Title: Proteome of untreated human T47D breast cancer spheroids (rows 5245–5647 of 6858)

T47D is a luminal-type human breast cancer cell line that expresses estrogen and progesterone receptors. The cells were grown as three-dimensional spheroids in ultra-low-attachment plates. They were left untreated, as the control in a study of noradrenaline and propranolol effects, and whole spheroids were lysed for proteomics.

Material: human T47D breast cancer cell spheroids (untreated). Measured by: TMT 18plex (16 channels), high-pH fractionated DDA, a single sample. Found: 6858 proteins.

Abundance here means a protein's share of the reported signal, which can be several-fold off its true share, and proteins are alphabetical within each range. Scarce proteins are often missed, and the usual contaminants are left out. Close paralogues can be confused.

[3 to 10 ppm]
ABCC11 (ATP-binding cassette sub-family C member 11) [Q96J66]; ABT1 (Activator of basal transcription 1) [Q9ULW3]; ACADS (Short-chain specific acyl-CoA dehydrogenase, mitochondrial) [P16219]; ACE (Angiotensin-converting enzyme) [P12821]; ACOT11 (Acyl-coenzyme A thioesterase 11) [Q8WXI4]; ACTR8 (Actin-related protein 8) [Q9H981]; AFAP1L2 (Actin filament-associated protein 1-like 2) [Q8N4X5]; AGAP3 (Arf-GAP with GTPase, ANK repeat and PH domain-containing protein 3) [Q96P47]; AGPS (Alkyldihydroxyacetonephosphate synthase, peroxisomal) [O00116]; AIRIM (AFG2-interacting ribosome maturation factor) [Q9NX04]; ALG10 (Dol-P-Glc:Glc(2)Man(9)GlcNAc(2)-PP-Dol alpha-1,2-glucosyltransferase) [Q5BKT4]; AMFR (E3 ubiquitin-protein ligase AMFR) [Q9UKV5]; ANKIB1 (Ankyrin repeat and IBR domain-containing protein 1) [Q9P2G1].
ANKRD54 (Ankyrin repeat domain-containing protein 54) [Q6NXT1]; AP1AR (AP-1 complex-associated regulatory protein) [Q63HQ0]; AP5B1 (AP-5 complex subunit beta-1) [Q2VPB7]; AP5M1 (AP-5 complex subunit mu-1) [Q9H0R1]; APPBP2 (Amyloid protein-binding protein 2) [Q92624]; ARHGAP29 (Rho GTPase-activating protein 29) [Q52LW3]; ARID4A (AT-rich interactive domain-containing protein 4A) [P29374]; ARL6 (ADP-ribosylation factor-like protein 6) [Q9H0F7]; ARPP19 (cAMP-regulated phosphoprotein 19) [P56211]; ASPM (Abnormal spindle-like microcephaly-associated protein) [Q8IZT6]; ATAT1 (Alpha-tubulin N-acetyltransferase 1) [Q5SQI0]; ATF2 (Cyclic AMP-dependent transcription factor ATF-2) [P15336]; B4GALT3 (Beta-1,4-galactosyltransferase 3) [O60512].
BBX (HMG box transcription factor BBX) [Q8WY36]; BCAS3 (BCAS3 microtubule associated cell migration factor) [Q9H6U6]; BRD9 (Bromodomain-containing protein 9) [Q9H8M2]; BTN2A1 (Butyrophilin subfamily 2 member A1) [Q7KYR7]; BTN3A1 (Butyrophilin subfamily 3 member A1) [O00481]; BUB1 (Mitotic checkpoint serine/threonine-protein kinase BUB1) [O43683]; C18orf32 (UPF0729 protein C18orf32) [Q8TCD1]; C2CD2 (C2 domain-containing protein 2) [Q9Y426]; C2orf49 (Ashwin) [Q9BVC5]; C3orf38 (Uncharacterized protein C3orf38) [Q5JPI3]; C5orf24 (UPF0461 protein C5orf24) [Q7Z6I8]; CABIN1 (Calcineurin-binding protein cabin-1) [Q9Y6J0]; CASP6 (Caspase-6) [P55212].
CAVIN2 (Caveolae-associated protein 2) [O95810]; CCDC102A (Coiled-coil domain-containing protein 102A) [Q96A19]; CCDC117 (Coiled-coil domain-containing protein 117) [Q8IWD4]; CCDC186 (Coiled-coil domain-containing protein 186) [Q7Z3E2]; CCDC40 (Coiled-coil domain-containing protein 40) [Q4G0X9]; CCND3 (G1/S-specific cyclin-D3) [P30281]; CCNH (Cyclin-H) [P51946]; CCNYL1 (Cyclin-Y-like protein 1) [Q8N7R7]; CDC20 (Cell division cycle protein 20 homolog) [Q12834]; CDCA2 (Cell division cycle-associated protein 2) [Q69YH5]; CDR2L (Cerebellar degeneration-related protein 2-like) [Q86X02]; CENPT (Centromere protein T) [Q96BT3]; CEP43 (Centrosomal protein 43) [O95684].
CERCAM (Inactive glycosyltransferase 25 family member 3) [Q5T4B2]; CERS4 (Ceramide synthase 4) [Q9HA82]; CES2 (Cocaine esterase) [O00748]; CFB (Complement factor B) [P00751]; CHD9 (Chromodomain-helicase-DNA-binding protein 9) [Q3L8U1]; CIZ1 (Cip1-interacting zinc finger protein) [Q9ULV3]; CLGN (Calmegin) [O14967]; CLK3 (Dual specificity protein kinase CLK3) [P49761]; CLSTN1 (Calsyntenin-1) [O94985]; CMC2 (COX assembly mitochondrial protein 2 homolog) [Q9NRP2]; CMIP (C-Maf-inducing protein) [Q8IY22]; CMTM4 (CKLF-like MARVEL transmembrane domain-containing protein 4) [Q8IZR5]; CNPY4 (Protein canopy homolog 4) [Q8N129].
COMMD6 (COMM domain-containing protein 6) [Q7Z4G1]; COQ8A (Atypical kinase COQ8A, mitochondrial) [Q8NI60]; COX16 (Cytochrome c oxidase assembly protein COX16 homolog, mitochondrial) [Q9P0S2]; COX19 (Cytochrome c oxidase assembly protein COX19) [Q49B96]; CPSF4 (Cleavage and polyadenylation specificity factor subunit 4) [O95639]; CPTP (Ceramide-1-phosphate transfer protein) [Q5TA50]; CRACDL (CRACD-like protein) [Q6NV74]; CTDNEP1 (CTD nuclear envelope phosphatase 1) [O95476]; CTSF (Cathepsin F) [Q9UBX1]; CUTC (Copper homeostasis protein cutC homolog) [Q9NTM9]; CYP4X1 (Cytochrome P450 4X1) [Q8N118]; CYTH1 (Cytohesin-1) [Q15438]; DCAF10 (DDB1- and CUL4-associated factor 10) [Q5QP82].
DCBLD2 (Discoidin, CUB and LCCL domain-containing protein 2) [Q96PD2]; DCUN1D4 (DCN1-like protein 4) [Q92564]; DEGS1 (Sphingolipid delta(4)-desaturase DES1) [O15121]; DENND1A (DENN domain-containing protein 1A) [Q8TEH3]; DENND4B (DENN domain-containing protein 4B) [O75064]; DERL1 (Derlin-1) [Q9BUN8]; DHDDS (Dehydrodolichyl diphosphate synthase complex subunit DHDDS) [Q86SQ9]; DHRS1 (Dehydrogenase/reductase SDR family member 1) [Q96LJ7]; DHRS2 (Dehydrogenase/reductase SDR family member 2, mitochondrial) [Q13268]; DHX40 (Probable ATP-dependent RNA helicase DHX40) [Q8IX18]; DIP2A (Disco-interacting protein 2 homolog A) [Q14689]; DNAAF10 (Dynein axonemal assembly factor 10) [Q96MX6]; DNM1 (Dynamin-1) [Q05193].
DOCK10 (Dedicator of cytokinesis protein 10) [Q96BY6]; DOCK6 (Dedicator of cytokinesis protein 6) [Q96HP0]; DSC2 (Desmocollin-2) [Q02487]; DYNC2I2 (Cytoplasmic dynein 2 intermediate chain 2) [Q96EX3]; DYRK1A (Dual specificity tyrosine-phosphorylation-regulated kinase 1A) [Q13627]; E2F4 (Transcription factor E2F4) [Q16254]; EDRF1 (Erythroid differentiation-related factor 1) [Q3B7T1]; EFS (Embryonal Fyn-associated substrate) [O43281]; EIPR1 (EARP and GARP complex-interacting protein 1) [Q53HC9]; ELK1 (ETS domain-containing protein Elk-1) [P19419]; EMC6 (ER membrane protein complex subunit 6) [Q9BV81]; EMSY (BRCA2-interacting transcriptional repressor EMSY) [Q7Z589]; ENGASE (Cytosolic endo-beta-N-acetylglucosaminidase) [Q8NFI3].
ENTPD2 (Ectonucleoside triphosphate diphosphohydrolase 2) [Q9Y5L3]; EPB41L5 (Band 4.1-like protein 5) [Q9HCM4]; EPHA4 (Ephrin type-A receptor 4) [P54764]; ESPL1 (Separin) [Q14674]; EYA3 (Protein phosphatase EYA3) [Q99504]; FAIM (Fas apoptotic inhibitory molecule 1) [Q9NVQ4]; FAM219A (Protein FAM219A) [Q8IW50]; FAM98C (Protein FAM98C) [Q17RN3]; FBXL6 (F-box/LRR-repeat protein 6) [Q8N531]; FBXW5 (F-box/WD repeat-containing protein 5) [Q969U6]; FCHSD1 (F-BAR and double SH3 domains protein 1) [Q86WN1]; FER (Tyrosine-protein kinase Fer) [P16591]; FKBP14 (Peptidyl-prolyl cis-trans isomerase FKBP14) [Q9NWM8].
FMO5 (Flavin-containing monooxygenase 5) [P49326]; FOXK2 (Forkhead box protein K2) [Q01167]; FPGS (Folylpolyglutamate synthase, mitochondrial) [Q05932]; FRK (Tyrosine-protein kinase FRK) [P42685]; GABARAPL1 (Gamma-aminobutyric acid receptor-associated protein-like 1) [Q9H0R8]; GABPB1 (GA-binding protein subunit beta-1) [Q06547]; GALNT5 (Polypeptide N-acetylgalactosaminyltransferase 5) [Q7Z7M9]; GAS2L1 (GAS2-like protein 1) [Q99501]; GEMIN2 (Gem-associated protein 2) [O14893]; GIGYF1 (GRB10-interacting GYF protein 1) [O75420]; GMEB2 (Glucocorticoid modulatory element-binding protein 2) [Q9UKD1]; GNAI1 (Guanine nucleotide-binding protein G(i) subunit alpha-1) [P63096]; GPC1 (Glypican-1) [P35052].
GPS2 (G protein pathway suppressor 2) [Q13227]; GPX1 (Glutathione peroxidase 1) [P07203]; GPX7 (Glutathione peroxidase 7) [Q96SL4]; GRB10 (Growth factor receptor-bound protein 10) [Q13322]; GRPEL2 (GrpE protein homolog 2, mitochondrial) [Q8TAA5]; GTPBP2 (GTP-binding protein 2) [Q9BX10]; HIF1AN (Hypoxia-inducible factor 1-alpha inhibitor) [Q9NWT6]; HLA-DPB1 (HLA class II histocompatibility antigen, DP beta 1 chain) [P04440]; HMGA2 (High mobility group protein HMGI-C) [P52926]; HRAS (GTPase HRas) [P01112]; HYPK (Huntingtin-interacting protein K) [Q9NX55]; IFT22 (Intraflagellar transport protein 22 homolog) [Q9H7X7]; IFT25 (Intraflagellar transport protein 25 homolog) [Q9Y547].
IGFBP4 (Insulin-like growth factor-binding protein 4) [P22692]; INO80 (Chromatin-remodeling ATPase INO80) [Q9ULG1]; INO80C (INO80 complex subunit C) [Q6PI98]; IP6K1 (Inositol hexakisphosphate kinase 1) [Q92551]; IRAK1 (Interleukin-1 receptor-associated kinase 1) [P51617]; ITGA5 (Integrin alpha-5) [P08648]; ITM2C (Integral membrane protein 2C) [Q9NQX7]; ITPR1 (Inositol 1,4,5-trisphosphate-gated calcium channel ITPR1) [Q14643]; ITSN2 (Intersectin-2) [Q9NZM3]; KCNAB2 (Voltage-gated potassium channel subunit beta-2) [Q13303]; KCNMA1 (Calcium-activated potassium channel subunit alpha-1) [Q12791]; KCT2 (Keratinocyte-associated transmembrane protein 2) [Q8NC54]; KCTD15 (BTB/POZ domain-containing protein KCTD15) [Q96SI1].
KCTD5 (BTB/POZ domain-containing protein KCTD5) [Q9NXV2]; KDM5A (Lysine-specific demethylase 5A) [P29375]; KDM8 (Bifunctional peptidase and arginyl-hydroxylase JMJD5) [Q8N371]; KIAA0930 (Uncharacterized protein KIAA0930) [Q6ICG6]; KLHL11 (Kelch-like protein 11) [Q9NVR0]; KLHL20 (Kelch-like protein 20) [Q9Y2M5]; KNSTRN (Small kinetochore-associated protein) [Q9Y448]; KRAS (GTPase KRas) [P01116]; KYAT1 (Kynurenine--oxoglutarate transaminase 1) [Q16773]; LARGE2 (Xylosyl- and glucuronyltransferase LARGE2) [Q8N3Y3]; LIN54 (Protein lin-54 homolog) [Q6MZP7]; LONRF2 (LON peptidase N-terminal domain and RING finger protein 2) [Q1L5Z9]; LRR1 (Leucine-rich repeat protein 1) [Q96L50].
LRRC41 (Leucine-rich repeat-containing protein 41) [Q15345]; LYSMD2 (LysM and putative peptidoglycan-binding domain-containing protein 2) [Q8IV50]; LZTS2 (Leucine zipper putative tumor suppressor 2) [Q9BRK4]; MAD2L2 (Mitotic spindle assembly checkpoint protein MAD2B) [Q9UI95]; MAFF (Transcription factor MafF) [Q9ULX9]; MANBAL (Protein MANBAL) [Q9NQG1]; MAP3K2 (Mitogen-activated protein kinase kinase kinase 2) [Q9Y2U5]; MAP3K4 (Mitogen-activated protein kinase kinase kinase 4) [Q9Y6R4]; MAP4K2 (Mitogen-activated protein kinase kinase kinase kinase 2) [Q12851]; MARCHF5 (E3 ubiquitin-protein ligase MARCHF5) [Q9NX47]; MASTL (Serine/threonine-protein kinase greatwall) [Q96GX5]; MBLAC2 (Acyl-coenzyme A thioesterase MBLAC2) [Q68D91]; MEA1 (Male-enhanced antigen 1) [Q16626].
MEAK7 (MTOR-associated protein MEAK7) [Q6P9B6]; MED15 (Mediator of RNA polymerase II transcription subunit 15) [Q96RN5]; MED24 (Mediator of RNA polymerase II transcription subunit 24) [O75448]; MEF2D (Myocyte-specific enhancer factor 2D) [Q14814]; METTL17 (Ribosome assembly protein METTL17, mitochondrial) [Q9H7H0]; METTL9 (Protein-L-histidine N-pros-methyltransferase) [Q9H1A3]; MGAT4B (Alpha-1,3-mannosyl-glycoprotein 4-beta-N-acetylglucosaminyltransferase B) [Q9UQ53]; MIEF1 (Mitochondrial dynamics protein MIEF1) [Q9NQG6]; MINDY3 (Ubiquitin carboxyl-terminal hydrolase MINDY-3) [Q9H8M7]; MLST8 (Target of rapamycin complex subunit LST8) [Q9BVC4]; MLX (Max-like protein X) [Q9UH92]; MMAA (Methylmalonic aciduria type A protein, mitochondrial) [Q8IVH4]; MPHOSPH8 (M-phase phosphoprotein 8) [Q99549].
MRM2 (rRNA methyltransferase 2, mitochondrial) [Q9UI43]; MRPL14 (Large ribosomal subunit protein uL14m) [Q6P1L8]; MST1R (Macrophage-stimulating protein receptor) [Q04912]; MTERF3 (Transcription termination factor 3, mitochondrial) [Q96E29]; MTF2 (Metal-response element-binding transcription factor 2) [Q9Y483]; MTFR1 (Mitochondrial fission regulator 1) [Q15390]; MTRR (Methionine synthase reductase) [Q9UBK8]; MYORG (Myogenesis-regulating glycosidase) [Q6NSJ0]; N4BP1 (NEDD4-binding protein 1) [O75113]; NCOA3 (Nuclear receptor coactivator 3) [Q9Y6Q9]; NCOA4 (Nuclear receptor coactivator 4) [Q13772]; NCOA6 (Nuclear receptor coactivator 6) [Q14686]; NDUFB1 (NADH dehydrogenase [ubiquinone] 1 beta subcomplex subunit 1) [O75438].
NDUFV3 (NADH dehydrogenase [ubiquinone] flavoprotein 3, mitochondrial) [P56181]; NEPRO (Nucleolus and neural progenitor protein) [Q6NW34]; NEURL4 (Neuralized-like protein 4) [Q96JN8]; NFIB (Nuclear factor 1 B-type) [O00712]; NFRKB (Nuclear factor related to kappa-B-binding protein) [Q6P4R8]; NFX1 (Transcriptional repressor NF-X1) [Q12986]; NOM1 (Nucleolar MIF4G domain-containing protein 1) [Q5C9Z4]; NOPCHAP1 (NOP protein chaperone 1) [Q8N5I9]; NR2C2 (Nuclear receptor subfamily 2 group C member 2) [P49116]; NSMCE4A (Non-structural maintenance of chromosomes element 4 homolog A) [Q9NXX6]; NSUN5 (28S rRNA (cytosine-C(5))-methyltransferase) [Q96P11]; NUDT10 (Diphosphoinositol polyphosphate phosphohydrolase 3-alpha) [Q8NFP7]; OBSL1 (Obscurin-like protein 1) [O75147].
ORMDL3 (ORM1-like protein 3) [Q8N138]; OSBPL5 (Oxysterol-binding protein-related protein 5) [Q9H0X9]; OSTM1 (Osteopetrosis-associated transmembrane protein 1) [Q86WC4]; OTUD4 (OTU domain-containing protein 4) [Q01804]; PARP10 (Protein mono-ADP-ribosyltransferase PARP10) [Q53GL7]; PARP2 (Poly [ADP-ribose] polymerase 2) [Q9UGN5]; PCDH1 (Protocadherin-1) [Q08174]; PCMTD1 (Protein-L-isoaspartate O-methyltransferase domain-containing protein 1) [Q96MG8]; PEX10 (Peroxisome biogenesis factor 10) [O60683]; PEX5 (Peroxisomal targeting signal 1 receptor) [P50542]; PHF20L1 (PHD finger protein 20-like protein 1) [A8MW92]; PIEZO1 (Piezo-type mechanosensitive ion channel component 1) [Q92508]; PIGO (GPI ethanolamine phosphate transferase 3, catalytic subunit) [Q8TEQ8].
PIK3C2B (Phosphatidylinositol 4-phosphate 3-kinase C2 domain-containing subunit beta) [O00750]; PIP5K1A (Phosphatidylinositol 4-phosphate 5-kinase type-1 alpha) [Q99755]; PLCD3 (1-phosphatidylinositol 4,5-bisphosphate phosphodiesterase delta-3) [Q8N3E9]; PLEKHF2 (Pleckstrin homology domain-containing family F member 2) [Q9H8W4]; PLEKHG3 (Pleckstrin homology domain-containing family G member 3) [A1L390]; PLEKHM2 (Pleckstrin homology domain-containing family M member 2) [Q8IWE5]; PMS2 (Mismatch repair endonuclease PMS2) [P54278]; PNMA1 (Paraneoplastic antigen Ma1) [Q8ND90]; POLR1F (DNA-directed RNA polymerase I subunit RPA43) [Q3B726]; POLR2D (DNA-directed RNA polymerase II subunit RPB4) [O15514]; POLR3F (DNA-directed RNA polymerase III subunit RPC6) [Q9H1D9]; POU2F1 (POU domain, class 2, transcription factor 1) [P14859]; PPP1R12B (Protein phosphatase 1 regulatory subunit 12B) [O60237].
PPP3CB (Serine/threonine-protein phosphatase 2B catalytic subunit beta isoform) [P16298]; PPP4R3B (Serine/threonine-protein phosphatase 4 regulatory subunit 3B) [Q5MIZ7]; PRKAA2 (5'-AMP-activated protein kinase catalytic subunit alpha-2) [P54646]; PRKAR2B (cAMP-dependent protein kinase type II-beta regulatory subunit) [P31323]; PRKD2 (Serine/threonine-protein kinase D2) [Q9BZL6]; PTDSS2 (Phosphatidylserine synthase 2) [Q9BVG9]; PTRHD1 (Putative peptidyl-tRNA hydrolase PTRHD1) [Q6GMV3]; PUM2 (Pumilio homolog 2) [Q8TB72]; PVR (Poliovirus receptor) [P15151]; RAB31 (Ras-related protein Rab-31) [Q13636]; RAB33B (Ras-related protein Rab-33B) [Q9H082]; RAB3A (Ras-related protein Rab-3A) [P20336]; RAB6D (Ras-related protein Rab-6D) [Q53S08].
RAC2 (Ras-related C3 botulinum toxin substrate 2) [P15153]; RALGAPA2 (Ral GTPase-activating protein subunit alpha-2) [Q2PPJ7]; RANBP10 (Ran-binding protein 10) [Q6VN20]; RARS2 (Probable arginine--tRNA ligase, mitochondrial) [Q5T160]; RASA3 (Ras GTPase-activating protein 3) [Q14644]; RASAL1 (RasGAP-activating-like protein 1) [O95294]; RASAL2 (Ras GTPase-activating protein nGAP) [Q9UJF2]; RC3H2 (Roquin-2) [Q9HBD1]; RECQL4 (ATP-dependent DNA helicase Q4) [O94761]; RETREG2 (Reticulophagy regulator 2) [Q8NC44]; RFXANK (DNA-binding protein RFXANK) [O14593]; RGL2 (Ral guanine nucleotide dissociation stimulator-like 2) [O15211]; RHOT1 (Mitochondrial Rho GTPase 1) [Q8IXI2].
RIC8B (Chaperone Ric-8B) [Q9NVN3]; RILPL1 (RILP-like protein 1) [Q5EBL4]; RIN1 (Ras and Rab interactor 1) [Q13671]; RIPOR1 (Rho family-interacting cell polarization regulator 1) [Q6ZS17]; RNASEH2C (Ribonuclease H2 subunit C) [Q8TDP1]; RNF13 (E3 ubiquitin-protein ligase RNF13) [O43567]; RNF2 (E3 ubiquitin-protein ligase RING2) [Q99496]; RNF25 (E3 ubiquitin-protein ligase RNF25) [Q96BH1]; ROBO2 (Roundabout homolog 2) [Q9HCK4]; RPIA (Ribose-5-phosphate isomerase) [P49247]; RPL29 (Large ribosomal subunit protein eL29) [P47914]; RPS6KC1 (Ribosomal protein S6 kinase delta-1) [Q96S38]; RREB1 (Ras-responsive element-binding protein 1) [Q92766].
RUNX1 (Runt-related transcription factor 1) [Q01196]; RXRB (Retinoic acid receptor RXR-beta) [P28702]; SAMD1 (Sterile alpha motif domain-containing protein 1) [Q6SPF0]; SARDH (Sarcosine dehydrogenase, mitochondrial) [Q9UL12]; SCAI (Protein SCAI) [Q8N9R8]; SCML2 (Sex comb on midleg-like protein 2) [Q9UQR0]; SCYL3 (Protein-associating with the carboxyl-terminal domain of ezrin) [Q8IZE3]; SDR39U1 (Epimerase family protein SDR39U1) [Q9NRG7]; SESN2 (Sestrin-2) [P58004]; SFT2D2 (Vesicle transport protein SFT2B) [O95562]; SGF29 (SAGA-associated factor 29) [Q96ES7]; SGK3 (Serine/threonine-protein kinase Sgk3) [Q96BR1]; SH3YL1 (SH3 domain-containing YSC84-like protein 1) [Q96HL8].
SIK2 (Serine/threonine-protein kinase SIK2) [Q9H0K1]; SLC25A30 (Kidney mitochondrial carrier protein 1) [Q5SVS4]; SLC25A33 (Solute carrier family 25 member 33) [Q9BSK2]; SLC25A44 (Solute carrier family 25 member 44) [Q96H78]; SLC25A51 (Mitochondrial nicotinamide adenine dinucleotide transporter SLC25A51) [Q9H1U9]; SLC30A5 (Proton-coupled zinc antiporter SLC30A5) [Q8TAD4]; SLC35B1 (Solute carrier family 35 member B1) [P78383]; SLC5A6 (Sodium-dependent multivitamin transporter) [Q9Y289]; SLX9 (Ribosome biogenesis protein SLX9 homolog) [Q9NSI2]; SMAD3 (Mothers against decapentaplegic homolog 3) [P84022]; SMG5 (Nonsense-mediated mRNA decay factor SMG5) [Q9UPR3]; SMG6 (Telomerase-binding protein EST1A) [Q86US8]; SMG9 (Nonsense-mediated mRNA decay factor SMG9) [Q9H0W8].
SMPDL3A (Cyclic GMP-AMP phosphodiesterase SMPDL3A) [Q92484]; SMTN (Smoothelin) [P53814]; SMURF2 (E3 ubiquitin-protein ligase SMURF2) [Q9HAU4]; SMYD2 (N-lysine methyltransferase SMYD2) [Q9NRG4]; SNAP47 (Synaptosomal-associated protein 47) [Q5SQN1]; SNX13 (Sorting nexin-13) [Q9Y5W8]; SNX29 (Sorting nexin-29) [Q8TEQ0]; SNX33 (Sorting nexin-33) [Q8WV41]; SORBS2 (Sorbin and SH3 domain-containing protein 2) [O94875]; SORBS3 (Vinexin) [O60504]; SP1 (Transcription factor Sp1) [P08047]; SPAST (Spastin) [Q9UBP0]; SPEN (Msx2-interacting protein) [Q96T58].
SPICE1 (Spindle and centriole-associated protein 1) [Q8N0Z3]; SPINDOC (Spindlin interactor and repressor of chromatin-binding protein) [Q9BUA3]; SPOCD1 (SPOC domain-containing protein 1) [Q6ZMY3]; SPTY2D1 (Protein SPT2 homolog) [Q68D10]; SREBF2 (Sterol regulatory element-binding protein 2) [Q12772]; SRGAP3 (SLIT-ROBO Rho GTPase-activating protein 3) [O43295]; ST3GAL1 (CMP-N-acetylneuraminate-beta-galactosamide-alpha-2,3-sialyltransferase 1) [Q11201]; STARD7 (StAR-related lipid transfer protein 7, mitochondrial) [Q9NQZ5]; STK38L (Serine/threonine-protein kinase 38-like) [Q9Y2H1]; STOML1 (Stomatin-like protein 1) [Q9UBI4]; SUCO (SUN domain-containing ossification factor) [Q9UBS9]; SURF2 (Surfeit locus protein 2) [Q15527]; TAB1 (TGF-beta-activated kinase 1 and MAP3K7-binding protein 1) [Q15750].
TAB2 (TGF-beta-activated kinase 1 and MAP3K7-binding protein 2) [Q9NYJ8]; TADA1 (Transcriptional adapter 1) [Q96BN2]; TAF5L (TAF5-like RNA polymerase II p300/CBP-associated factor-associated factor 65 kDa subunit 5L) [O75529]; TAMM41 (Phosphatidate cytidylyltransferase, mitochondrial) [Q96BW9]; TARBP1 (tRNA (guanosine(18)-2'-O)-methyltransferase TARBP1) [Q13395]; TBC1D25 (TBC1 domain family member 25) [Q3MII6]; TBPL2 (TATA box-binding protein-like 2) [Q6SJ96]; TEAD1 (Transcriptional enhancer factor TEF-1) [P28347]; TEAD3 (Transcriptional enhancer factor TEF-5) [Q99594]; TECPR2 (Tectonin beta-propeller repeat-containing protein 2) [O15040]; TEFM (Transcription elongation factor, mitochondrial) [Q96QE5]; TEX2 (Testis-expressed protein 2) [Q8IWB9]; TGFBR1 (TGF-beta receptor type-1) [P36897].
TGS1 (Trimethylguanosine synthase) [Q96RS0]; TLE1 (Transducin-like enhancer protein 1) [Q04724]; TMBIM1 (Protein lifeguard 3) [Q969X1]; TMEM101 (Transmembrane protein 101) [Q96IK0]; TMEM102 (Transmembrane protein 102) [Q8N9M5]; TMEM167A (Protein kish-A) [Q8TBQ9]; TMEM59 (Transmembrane protein 59) [Q9BXS4]; TNFAIP2 (Tumor necrosis factor alpha-induced protein 2) [Q03169]; TNS2 (Tensin-2) [Q63HR2]; TOX4 (TOX high mobility group box family member 4) [O94842]; TP53BP2 (Apoptosis-stimulating of p53 protein 2) [Q13625]; TPRN (Taperin) [Q4KMQ1]; TRAF3IP1 (TRAF3-interacting protein 1) [Q8TDR0].
TRAF7 (E3 ubiquitin-protein ligase TRAF7) [Q6Q0C0]; TRIM11 (E3 ubiquitin-protein ligase TRIM11) [Q96F44]; TRIM24 (Transcription intermediary factor 1-alpha) [O15164]; TRIP6 (Thyroid receptor-interacting protein 6) [Q15654]; TSC22D3 (TSC22 domain family protein 3) [Q99576]; TSEN2 (tRNA-splicing endonuclease subunit Sen2) [Q8NCE0]; TTC5 (Tetratricopeptide repeat protein 5) [Q8N0Z6]; TTK (Dual specificity protein kinase TTK) [P33981]; TTL (Tubulin--tyrosine ligase) [Q8NG68]; TXNL4B (Thioredoxin-like protein 4B) [Q9NX01]; TYK2 (Non-receptor tyrosine-protein kinase TYK2) [P29597]; UBAP1 (Ubiquitin-associated protein 1) [Q9NZ09]; ULK1 (Serine/threonine-protein kinase ULK1) [O75385].
UNK (RING finger protein unkempt homolog) [Q9C0B0]; UPP1 (Uridine phosphorylase 1) [Q16831]; URB1 (Nucleolar pre-ribosomal-associated protein 1) [O60287]; URGCP (Up-regulator of cell proliferation) [Q8TCY9]; UTP23 (rRNA-processing protein UTP23 homolog) [Q9BRU9]; UVRAG (UV radiation resistance-associated gene protein) [Q9P2Y5]; VARS2 (Valine--tRNA ligase, mitochondrial) [Q5ST30]; VEZF1 (Vascular endothelial zinc finger 1) [Q14119]; VKORC1 (Vitamin K epoxide reductase complex subunit 1) [Q9BQB6]; VSIG10L (V-set and immunoglobulin domain-containing protein 10-like) [Q86VR7]; WDR47 (WD repeat-containing protein 47) [O94967]; WRAP53 (Telomerase Cajal body protein 1) [Q9BUR4]; XIAP (E3 ubiquitin-protein ligase XIAP) [P98170].
XXYLT1 (Xyloside xylosyltransferase 1) [Q8NBI6]; ZBTB1 (Zinc finger and BTB domain-containing protein 1) [Q9Y2K1]; ZBTB11 (Zinc finger and BTB domain-containing protein 11) [O95625]; ZDHHC13 (Palmitoyltransferase ZDHHC13) [Q8IUH4]; ZFC3H1 (Zinc finger C3H1 domain-containing protein) [O60293]; ZNF208 (Zinc finger protein 208) [O43345]; ZNF362 (Zinc finger protein 362) [Q5T0B9]; ZNF384 (Zinc finger protein 384) [Q8TF68]; ZNF48 (Zinc finger protein 48) [Q96MX3]; ZNF512 (Zinc finger protein 512) [Q96ME7]; ZNF703 (Zinc finger protein 703) [Q9H7S9]; ZNF800 (Zinc finger protein 800) [Q2TB10]; ZNHIT3 (Zinc finger HIT domain-containing protein 3) [Q15649].